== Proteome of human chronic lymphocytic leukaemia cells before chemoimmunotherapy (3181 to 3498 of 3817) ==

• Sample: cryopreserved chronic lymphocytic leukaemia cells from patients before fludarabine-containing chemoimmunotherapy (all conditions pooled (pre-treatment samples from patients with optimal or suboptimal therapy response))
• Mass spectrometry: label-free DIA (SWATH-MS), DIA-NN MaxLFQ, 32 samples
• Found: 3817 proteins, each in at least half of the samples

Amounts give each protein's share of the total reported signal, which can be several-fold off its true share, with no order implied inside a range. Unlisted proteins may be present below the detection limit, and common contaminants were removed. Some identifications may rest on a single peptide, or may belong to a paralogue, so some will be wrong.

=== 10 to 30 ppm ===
{"gene": "AASDHPPT", "description": "L-aminoadipate-semialdehyde dehydrogenase-phosphopantetheinyl transferase"}
{"gene": "ABCF1", "description": "ATP-binding cassette sub-family F member 1"}
{"gene": "ABRAXAS1", "description": "BRCA1-A complex subunit Abraxas 1"}
{"gene": "ACOT7", "description": "Cytosolic acyl coenzyme A thioester hydrolase"}
{"gene": "ACOX3", "description": "Peroxisomal acyl-coenzyme A oxidase 3"}
{"gene": "ADA2", "description": "Adenosine deaminase 2"}
{"gene": "AFTPH", "description": "Aftiphilin"}
{"gene": "AHCYL1", "description": "S-adenosylhomocysteine hydrolase-like protein 1"}
{"gene": "AKT1", "description": "RAC-alpha serine/threonine-protein kinase"}
{"gene": "ALG11", "description": "GDP-Man:Man(3)GlcNAc(2)-PP-Dol alpha-1,2-mannosyltransferase"}
{"gene": "AP1S3", "description": "AP-1 complex subunit sigma-3"}
{"gene": "AP4S1", "description": "AP-4 complex subunit sigma-1"}
{"gene": "AP5Z1", "description": "AP-5 complex subunit zeta-1"}
{"gene": "APOL2", "description": "Apolipoprotein L2"}
{"gene": "ARAF", "description": "Serine/threonine-protein kinase A-Raf"}
{"gene": "ARID3A", "description": "AT-rich interactive domain-containing protein 3A"}
{"gene": "ARIH2", "description": "E3 ubiquitin-protein ligase ARIH2"}
{"gene": "ARL8A", "description": "ADP-ribosylation factor-like protein 8A"}
{"gene": "ARMC6", "description": "Armadillo repeat-containing protein 6"}
{"gene": "ARPC1A", "description": "Actin-related protein 2/3 complex subunit 1A"}
{"gene": "ARRDC1", "description": "Arrestin domain-containing protein 1"}
{"gene": "ATXN3", "description": "Ataxin-3"}
{"gene": "BCL10", "description": "B-cell lymphoma/leukemia 10"}
{"gene": "BIRC6", "description": "Dual E2 ubiquitin-conjugating enzyme/E3 ubiquitin-protein ligase BIRC6"}
{"gene": "BLOC1S4", "description": "Biogenesis of lysosome-related organelles complex 1 subunit 4"}
{"gene": "BPI", "description": "Bactericidal permeability-increasing protein"}
{"gene": "BRAT1", "description": "Integrator complex assembly factor BRAT1"}
{"gene": "BRD8", "description": "Bromodomain-containing protein 8"}
{"gene": "BTG1", "description": "Protein BTG1"}
{"gene": "BUD31", "description": "Protein BUD31 homolog"}
{"gene": "BYSL", "description": "Bystin"}
{"gene": "C16orf54", "description": "Transmembrane protein C16orf54"}
{"gene": "C2CD5", "description": "C2 domain-containing protein 5"}
{"gene": "C2orf49", "description": "Ashwin"}
{"gene": "C3orf38", "description": "Uncharacterized protein C3orf38"}
{"gene": "C5orf22", "description": "UPF0489 protein C5orf22"}
{"gene": "CACTIN", "description": "Splicing factor Cactin"}
{"gene": "CALU", "description": "Calumenin"}
{"gene": "CAMK1D", "description": "Calcium/calmodulin-dependent protein kinase type 1D"}
{"gene": "CARD16", "description": "Caspase recruitment domain-containing protein 16"}
{"gene": "CASP4", "description": "Caspase-4"}
{"gene": "CASP7", "description": "Caspase-7"}
{"gene": "CCDC43", "description": "Coiled-coil domain-containing protein 43"}
{"gene": "CD22", "description": "B-cell receptor CD22"}
{"gene": "CDC23", "description": "Cell division cycle protein 23 homolog"}
{"gene": "CDK12", "description": "Cyclin-dependent kinase 12"}
{"gene": "CETN3", "description": "Centrin-3"}
{"gene": "CHCHD6", "description": "MICOS complex subunit MIC25"}
{"gene": "CHD2", "description": "Chromodomain-helicase-DNA-binding protein 2"}
{"gene": "CNNM3", "description": "Metal transporter CNNM3"}
{"gene": "COG2", "description": "Conserved oligomeric Golgi complex subunit 2"}
{"gene": "COMMD3", "description": "COMM domain-containing protein 3"}
{"gene": "COMMD5", "description": "COMM domain-containing protein 5"}
{"gene": "COMMD7", "description": "COMM domain-containing protein 7"}
{"gene": "COPS7A", "description": "COP9 signalosome complex subunit 7a"}
{"gene": "CPPED1", "description": "Serine/threonine-protein phosphatase CPPED1"}
{"gene": "CR2", "description": "Complement receptor type 2"}
{"gene": "CRYM", "description": "Ketimine reductase mu-crystallin"}
{"gene": "CSNK1A1", "description": "Casein kinase I isoform alpha"}
{"gene": "CTBS", "description": "Di-N-acetylchitobiase"}
{"gene": "CTTN", "description": "Src substrate cortactin"}
{"gene": "CXXC1", "description": "CXXC-type zinc finger protein 1"}
{"gene": "CYB561A3", "description": "Lysosomal membrane ascorbate-dependent ferrireductase CYB561A3"}
{"gene": "CYB5A", "description": "Cytochrome b5"}
{"gene": "CYBA", "description": "Cytochrome b-245 light chain"}
{"gene": "DCAF1", "description": "DDB1- and CUL4-associated factor 1"}
{"gene": "DCAKD", "description": "Dephospho-CoA kinase domain-containing protein"}
{"gene": "DCLK2", "description": "Serine/threonine-protein kinase DCLK2"}
{"gene": "DENND4C", "description": "DENN domain-containing protein 4C"}
{"gene": "DGCR8", "description": "Microprocessor complex subunit DGCR8"}
{"gene": "DHX16", "description": "Pre-mRNA-splicing factor ATP-dependent RNA helicase DHX16"}
{"gene": "DHX30", "description": "ATP-dependent RNA helicase DHX30"}
{"gene": "DIMT1", "description": "Dimethyladenosine transferase"}
{"gene": "DMXL1", "description": "DmX-like protein 1"}
{"gene": "DNAJC17", "description": "DnaJ homolog subfamily C member 17"}
{"gene": "DOK3", "description": "Docking protein 3"}
{"gene": "DPYD", "description": "Dihydropyrimidine dehydrogenase [NADP(+)]"}
{"gene": "DSN1", "description": "Kinetochore-associated protein DSN1 homolog"}
{"gene": "DTX3L", "description": "E3 ubiquitin-protein ligase DTX3L"}
{"gene": "DUSP3", "description": "Dual specificity protein phosphatase 3"}
{"gene": "DYNC1LI2", "description": "Cytoplasmic dynein 1 light intermediate chain 2"}
{"gene": "DYNLL1", "description": "Dynein light chain 1, cytoplasmic"}
{"gene": "DYNLL2", "description": "Dynein light chain 2, cytoplasmic"}
{"gene": "EBNA1BP2", "description": "Probable rRNA-processing protein EBP2"}
{"gene": "EIF1AD", "description": "Probable RNA-binding protein EIF1AD"}
{"gene": "EIF2D", "description": "Eukaryotic translation initiation factor 2D"}
{"gene": "EIPR1", "description": "EARP and GARP complex-interacting protein 1"}
{"gene": "ELMO2", "description": "Engulfment and cell motility protein 2"}
{"gene": "ELOF1", "description": "Transcription elongation factor 1 homolog"}
{"gene": "ELP2", "description": "Elongator complex protein 2"}
{"gene": "EOGT", "description": "EGF domain-specific O-linked N-acetylglucosamine transferase"}
{"gene": "EPX", "description": "Eosinophil peroxidase"}
{"gene": "ERCC5", "description": "DNA excision repair protein ERCC-5"}
{"gene": "ERG28", "description": "Ergosterol biosynthetic protein 28 homolog"}
{"gene": "ERGIC3", "description": "Endoplasmic reticulum-Golgi intermediate compartment protein 3"}
{"gene": "EXOC6", "description": "Exocyst complex component 6"}
{"gene": "EXOG", "description": "Nuclease EXOG, mitochondrial"}
{"gene": "FADD", "description": "FAS-associated death domain protein"}
{"gene": "FAHD1", "description": "Oxaloacetate tautomerase FAHD1, mitochondrial"}
{"gene": "FAM120B", "description": "Constitutive coactivator of peroxisome proliferator-activated receptor gamma"}
{"gene": "FBP2", "description": "Fructose-1,6-bisphosphatase isozyme 2"}
{"gene": "FCMR", "description": "Immunoglobulin mu Fc receptor"}
{"gene": "FDFT1", "description": "Squalene synthase"}
{"gene": "GEMIN5", "description": "Gem-associated protein 5"}
{"gene": "GIGYF2", "description": "GRB10-interacting GYF protein 2"}
{"gene": "GLE1", "description": "mRNA export factor GLE1"}
{"gene": "GNPAT", "description": "Dihydroxyacetone phosphate acyltransferase"}
{"gene": "GPD1L", "description": "Glycerol-3-phosphate dehydrogenase 1-like protein"}
{"gene": "GPM6A", "description": "Neuronal membrane glycoprotein M6-a"}
{"gene": "GRAP", "description": "GRB2-related adapter protein"}
{"gene": "GRK6", "description": "G protein-coupled receptor kinase 6"}
{"gene": "GSDME", "description": "Gasdermin-E"}
{"gene": "GTF2H4", "description": "General transcription factor IIH subunit 4"}
{"gene": "GTF3C2", "description": "General transcription factor 3C polypeptide 2"}
{"gene": "GTF3C5", "description": "General transcription factor 3C polypeptide 5"}
{"gene": "HEATR3", "description": "HEAT repeat-containing protein 3"}
{"gene": "HEXB", "description": "Beta-hexosaminidase subunit beta"}
{"gene": "HIKESHI", "description": "Protein Hikeshi"}
{"gene": "HIP1R", "description": "Huntingtin-interacting protein 1-related protein"}
{"gene": "HNRNPLL", "description": "Heterogeneous nuclear ribonucleoprotein L-like"}
{"gene": "HPF1", "description": "Histone PARylation factor 1"}
{"gene": "HSD17B7", "description": "3-keto-steroid reductase/17-beta-hydroxysteroid dehydrogenase 7"}
{"gene": "ICAM2", "description": "Intercellular adhesion molecule 2"}
{"gene": "IFT27", "description": "Intraflagellar transport protein 27 homolog"}
{"gene": "INTS2", "description": "Integrator complex subunit 2"}
{"gene": "INTS3", "description": "Integrator complex subunit 3"}
{"gene": "INTS4", "description": "Integrator complex subunit 4"}
{"gene": "INTS5", "description": "Integrator complex subunit 5"}
{"gene": "IRGQ", "description": "Immunity-related GTPase family Q protein"}
{"gene": "ISG15", "description": "Ubiquitin-like protein ISG15"}
{"gene": "ITGAM", "description": "Integrin alpha-M"}
{"gene": "ITPR2", "description": "Inositol 1,4,5-trisphosphate-gated calcium channel ITPR2"}
{"gene": "JUN", "description": "Transcription factor Jun"}
{"gene": "KDM5A", "description": "Lysine-specific demethylase 5A"}
{"gene": "KIAA1191", "description": "Putative monooxygenase p33MONOX"}
{"gene": "KIF21A", "description": "Kinesin-like protein KIF21A"}
{"gene": "KLC1", "description": "Kinesin light chain 1"}
{"gene": "KLC4", "description": "Kinesin light chain 4"}
{"gene": "KPNA4", "description": "Importin subunit alpha-3"}
{"gene": "KRAS", "description": "GTPase KRas"}
{"gene": "KYNU", "description": "Kynureninase"}
{"gene": "LARP1", "description": "La-related protein 1"}
{"gene": "LENG1", "description": "Leukocyte receptor cluster member 1"}
{"gene": "LIPA", "description": "Lysosomal acid lipase/cholesteryl ester hydrolase"}
{"gene": "LITAF", "description": "Lipopolysaccharide-induced tumor necrosis factor-alpha factor"}
{"gene": "LMBRD1", "description": "Lysosomal cobalamin transport escort protein LMBD1"}
{"gene": "LRRC25", "description": "Leucine-rich repeat-containing protein 25"}
{"gene": "LSS", "description": "Lanosterol synthase"}
{"gene": "LUC7L", "description": "Putative RNA-binding protein Luc7-like 1"}
{"gene": "MACROD1", "description": "ADP-ribose glycohydrolase MACROD1"}
{"gene": "MARF1", "description": "Meiosis regulator and mRNA stability factor 1"}
{"gene": "MBD2", "description": "Methyl-CpG-binding domain protein 2"}
{"gene": "MCAT", "description": "Malonyl-CoA-acyl carrier protein transacylase, mitochondrial"}
{"gene": "MCL1", "description": "Induced myeloid leukemia cell differentiation protein Mcl-1"}
{"gene": "MDN1", "description": "Midasin"}
{"gene": "MED17", "description": "Mediator of RNA polymerase II transcription subunit 17"}
{"gene": "MEF2D", "description": "Myocyte-specific enhancer factor 2D"}
{"gene": "MESD", "description": "LRP chaperone MESD"}
{"gene": "METTL13", "description": "eEF1A lysine and N-terminal methyltransferase"}
{"gene": "MFF", "description": "Mitochondrial fission factor"}
{"gene": "MFN1", "description": "Mitofusin-1"}
{"gene": "MGAT1", "description": "Alpha-1,3-mannosyl-glycoprotein 2-beta-N-acetylglucosaminyltransferase"}
{"gene": "MIA3", "description": "Transport and Golgi organization protein 1 homolog"}
{"gene": "MIS12", "description": "Protein MIS12 homolog"}
{"gene": "MLF2", "description": "Myeloid leukemia factor 2"}
{"gene": "MMAB", "description": "Corrinoid adenosyltransferase MMAB"}
{"gene": "MPC2", "description": "Mitochondrial pyruvate carrier 2"}
{"gene": "MRM1", "description": "rRNA methyltransferase 1, mitochondrial"}
{"gene": "MRPL15", "description": "Large ribosomal subunit protein uL15m"}
{"gene": "MRPL16", "description": "Large ribosomal subunit protein uL16m"}
{"gene": "MRPL24", "description": "Large ribosomal subunit protein uL24m"}
{"gene": "MRPL3", "description": "Large ribosomal subunit protein uL3m"}
{"gene": "MRPL42", "description": "Large ribosomal subunit protein mL42"}
{"gene": "MRPL48", "description": "Large ribosomal subunit protein mL48"}
{"gene": "MRPS16", "description": "Small ribosomal subunit protein bS16m"}
{"gene": "MRPS17", "description": "Small ribosomal subunit protein uS17m"}
{"gene": "MRPS18B", "description": "Small ribosomal subunit protein mS40"}
{"gene": "MRPS6", "description": "Small ribosomal subunit protein bS6m"}
{"gene": "MRRF", "description": "Ribosome-recycling factor, mitochondrial"}
{"gene": "MSL2", "description": "E3 ubiquitin-protein ligase MSL2"}
{"gene": "MT-ND4", "description": "NADH-ubiquinone oxidoreductase chain 4"}
{"gene": "MTA1", "description": "Metastasis-associated protein MTA1"}
{"gene": "MTIF3", "description": "Translation initiation factor IF-3, mitochondrial"}
{"gene": "MYCBP2", "description": "E3 ubiquitin-protein ligase MYCBP2"}
{"gene": "NAA20", "description": "N-alpha-acetyltransferase 20"}
{"gene": "NCOR2", "description": "Nuclear receptor corepressor 2"}
{"gene": "NDUFAF7", "description": "Protein arginine methyltransferase NDUFAF7, mitochondrial"}
{"gene": "NISCH", "description": "Nischarin"}
{"gene": "NKTR", "description": "NK-tumor recognition protein"}
{"gene": "NMRAL1", "description": "NmrA-like family domain-containing protein 1"}
{"gene": "NOB1", "description": "RNA-binding protein NOB1"}
{"gene": "NOC4L", "description": "Nucleolar complex protein 4 homolog"}
{"gene": "NUBPL", "description": "Iron-sulfur cluster transfer protein NUBPL"}
{"gene": "NUDCD3", "description": "NudC domain-containing protein 3"}
{"gene": "NUDT1", "description": "Oxidized purine nucleoside triphosphate hydrolase"}
{"gene": "NUDT4", "description": "Diphosphoinositol polyphosphate phosphohydrolase 2"}
{"gene": "NUP42", "description": "Nucleoporin NUP42"}
{"gene": "OCIAD2", "description": "OCIA domain-containing protein 2"}
{"gene": "ORC5", "description": "Origin recognition complex subunit 5"}
{"gene": "OSBPL10", "description": "Oxysterol-binding protein-related protein 10"}
{"gene": "OXR1", "description": "Oxidation resistance protein 1"}
{"gene": "PARP10", "description": "Protein mono-ADP-ribosyltransferase PARP10"}
{"gene": "PARP12", "description": "Protein mono-ADP-ribosyltransferase PARP12"}
{"gene": "PDCD11", "description": "Protein RRP5 homolog"}
{"gene": "PF4", "description": "Platelet factor 4"}
{"gene": "PHRF1", "description": "PHD and RING finger domain-containing protein 1"}
{"gene": "PIAS1", "description": "E3 SUMO-protein ligase PIAS1"}
{"gene": "PIH1D1", "description": "PIH1 domain-containing protein 1"}
{"gene": "PIN4", "description": "Peptidyl-prolyl cis-trans isomerase NIMA-interacting 4"}
{"gene": "POLR3C", "description": "DNA-directed RNA polymerase III subunit RPC3"}
{"gene": "POLR3F", "description": "DNA-directed RNA polymerase III subunit RPC6"}
{"gene": "PPIL2", "description": "RING-type E3 ubiquitin-protein ligase PPIL2"}
{"gene": "PPIP5K2", "description": "Inositol hexakisphosphate and diphosphoinositol-pentakisphosphate kinase 2"}
{"gene": "PPP1R10", "description": "Serine/threonine-protein phosphatase 1 regulatory subunit 10"}
{"gene": "PPP1R14B", "description": "Protein phosphatase 1 regulatory subunit 14B"}
{"gene": "PRG2", "description": "Bone marrow proteoglycan"}
{"gene": "PRPF3", "description": "U4/U6 small nuclear ribonucleoprotein Prp3"}
{"gene": "PTPN18", "description": "Tyrosine-protein phosphatase non-receptor type 18"}
{"gene": "QSOX2", "description": "Sulfhydryl oxidase 2"}
{"gene": "RAB24", "description": "Ras-related protein Rab-24"}
{"gene": "RAB31", "description": "Ras-related protein Rab-31"}
{"gene": "RABGAP1", "description": "Rab GTPase-activating protein 1"}
{"gene": "RAPGEF2", "description": "Rap guanine nucleotide exchange factor 2"}
{"gene": "RAPGEF6", "description": "Rap guanine nucleotide exchange factor 6"}
{"gene": "RARS2", "description": "Probable arginine--tRNA ligase, mitochondrial"}
{"gene": "RBM4B", "description": "RNA-binding protein 4B"}
{"gene": "RBM6", "description": "RNA-binding protein 6"}
{"gene": "RETN", "description": "Resistin"}
{"gene": "RGS19", "description": "Regulator of G-protein signaling 19"}
{"gene": "RINT1", "description": "RAD50-interacting protein 1"}
{"gene": "RMDN3", "description": "Regulator of microtubule dynamics protein 3"}
{"gene": "RNASEH2A", "description": "Ribonuclease H2 subunit A"}
{"gene": "RNASEH2B", "description": "Ribonuclease H2 subunit B"}
{"gene": "RNF113A", "description": "E3 ubiquitin-protein ligase RNF113A"}
{"gene": "RNF114", "description": "E3 ubiquitin-protein ligase RNF114"}
{"gene": "RNF20", "description": "E3 ubiquitin-protein ligase BRE1A"}
{"gene": "RNGTT", "description": "mRNA-capping enzyme"}
{"gene": "RPRD1A", "description": "Regulation of nuclear pre-mRNA domain-containing protein 1A"}
{"gene": "RRM2B", "description": "Ribonucleoside-diphosphate reductase subunit M2 B"}
{"gene": "RSBN1L", "description": "Lysine-specific demethylase RSBN1L"}
{"gene": "RSF1", "description": "Remodeling and spacing factor 1"}
{"gene": "RUBCNL", "description": "Protein associated with UVRAG as autophagy enhancer"}
{"gene": "RXRA", "description": "Retinoic acid receptor RXR-alpha"}
{"gene": "S100A8", "description": "Protein S100-A8"}
{"gene": "SCAF1", "description": "Splicing factor, arginine/serine-rich 19"}
{"gene": "SEC24A", "description": "Protein transport protein Sec24A"}
{"gene": "SENP1", "description": "Sentrin-specific protease 1"}
{"gene": "SETMAR", "description": "Histone-lysine N-methyltransferase SETMAR"}
{"gene": "SFSWAP", "description": "Splicing factor, suppressor of white-apricot homolog"}
{"gene": "SGPL1", "description": "Sphingosine-1-phosphate lyase 1"}
{"gene": "SHOC2", "description": "Leucine-rich repeat protein SHOC-2"}
{"gene": "SIGLEC10", "description": "Sialic acid-binding Ig-like lectin 10"}
{"gene": "SLAIN2", "description": "SLAIN motif-containing protein 2"}
{"gene": "SLC12A6", "description": "Solute carrier family 12 member 6"}
{"gene": "SLC25A40", "description": "Mitochondrial glutathione transporter SLC25A40"}
{"gene": "SNAP29", "description": "Synaptosomal-associated protein 29"}
{"gene": "SNRPC", "description": "U1 small nuclear ribonucleoprotein C"}
{"gene": "SNX29", "description": "Sorting nexin-29"}
{"gene": "SPAG9", "description": "C-Jun-amino-terminal kinase-interacting protein 4"}
{"gene": "SPG7", "description": "Mitochondrial inner membrane m-AAA protease component paraplegin"}
{"gene": "SPIN1", "description": "Spindlin-1"}
{"gene": "SRCAP", "description": "Helicase SRCAP"}
{"gene": "STAM2", "description": "Signal transducing adapter molecule 2"}
{"gene": "STAT5A", "description": "Signal transducer and activator of transcription 5A"}
{"gene": "STEEP1", "description": "STING ER exit protein"}
{"gene": "STIM2", "description": "Stromal interaction molecule 2"}
{"gene": "STK11IP", "description": "Serine/threonine-protein kinase 11-interacting protein"}
{"gene": "TAF10", "description": "Transcription initiation factor TFIID subunit 10"}
{"gene": "TAF4", "description": "Transcription initiation factor TFIID subunit 4"}
{"gene": "TAF9", "description": "Transcription initiation factor TFIID subunit 9"}
{"gene": "TAMM41", "description": "Phosphatidate cytidylyltransferase, mitochondrial"}
{"gene": "TAOK3", "description": "Serine/threonine-protein kinase TAO3"}
{"gene": "TBCD", "description": "Tubulin-specific chaperone D"}
{"gene": "TBPL1", "description": "TATA box-binding protein-like 1"}
{"gene": "TDP2", "description": "Tyrosyl-DNA phosphodiesterase 2"}
{"gene": "TENT2", "description": "Poly(A) RNA polymerase GLD2"}
{"gene": "TIMM17B", "description": "Mitochondrial import inner membrane translocase subunit Tim17-B"}
{"gene": "TIMM9", "description": "Mitochondrial import inner membrane translocase subunit Tim9"}
{"gene": "TLR9", "description": "Toll-like receptor 9"}
{"gene": "TMCC3", "description": "Transmembrane and coiled-coil domain protein 3"}
{"gene": "TMEM230", "description": "Transmembrane protein 230"}
{"gene": "TMEM245", "description": "Transmembrane protein 245"}
{"gene": "TMX2", "description": "Thioredoxin-related transmembrane protein 2"}
{"gene": "TNFRSF13C", "description": "Tumor necrosis factor receptor superfamily member 13C"}
{"gene": "TNIP1", "description": "TNFAIP3-interacting protein 1"}
{"gene": "TOE1", "description": "Target of EGR1 protein 1"}
{"gene": "TRAPPC10", "description": "Trafficking protein particle complex subunit 10"}
{"gene": "TRAPPC8", "description": "Trafficking protein particle complex subunit 8"}
{"gene": "TRIP4", "description": "Activating signal cointegrator 1"}
{"gene": "TRMT1", "description": "tRNA (guanine(26)-N(2))-dimethyltransferase"}
{"gene": "TRMT11", "description": "tRNA (guanine(10)-N(2))-methyltransferase TRMT11"}
{"gene": "TTC9", "description": "Tetratricopeptide repeat protein 9A"}
{"gene": "TUBB2A", "description": "Tubulin beta-2A chain"}
{"gene": "TXNDC9", "description": "Thioredoxin domain-containing protein 9"}
{"gene": "UBQLN4", "description": "Ubiquilin-4"}
{"gene": "UBR2", "description": "E3 ubiquitin-protein ligase UBR2"}
{"gene": "UCKL1", "description": "Uridine-cytidine kinase-like 1"}
{"gene": "UFM1", "description": "Ubiquitin-fold modifier 1"}
{"gene": "UNK", "description": "RING finger protein unkempt homolog"}
{"gene": "UQCR10", "description": "Cytochrome b-c1 complex subunit 9"}
{"gene": "URB1", "description": "Nucleolar pre-ribosomal-associated protein 1"}
{"gene": "USP28", "description": "Ubiquitin carboxyl-terminal hydrolase 28"}
{"gene": "UTP25", "description": "U3 small nucleolar RNA-associated protein 25 homolog"}
{"gene": "VAC14", "description": "Protein VAC14 homolog"}
{"gene": "VPS39", "description": "Vam6/Vps39-like protein"}
{"gene": "WDR13", "description": "WD repeat-containing protein 13"}
{"gene": "WDR24", "description": "GATOR2 complex protein WDR24"}
{"gene": "XPA", "description": "DNA repair protein complementing XP-A cells"}
{"gene": "YPEL5", "description": "Protein yippee-like 5"}
{"gene": "YTHDF1", "description": "YTH domain-containing family protein 1"}
{"gene": "ZC3H15", "description": "Zinc finger CCCH domain-containing protein 15"}
{"gene": "ZCCHC10", "description": "Zinc finger CCHC domain-containing protein 10"}
{"gene": "ZFP91", "description": "E3 ubiquitin-protein ligase ZFP91"}
{"gene": "ZFPM1", "description": "Zinc finger protein ZFPM1"}
{"gene": "ZNF318", "description": "Zinc finger protein 318"}
{"gene": "ZNF592", "description": "Zinc finger protein 592"}
{"gene": "ZNRD2", "description": "Protein ZNRD2"}
{"gene": "ZZEF1", "description": "Zinc finger ZZ-type and EF-hand domain-containing protein 1"}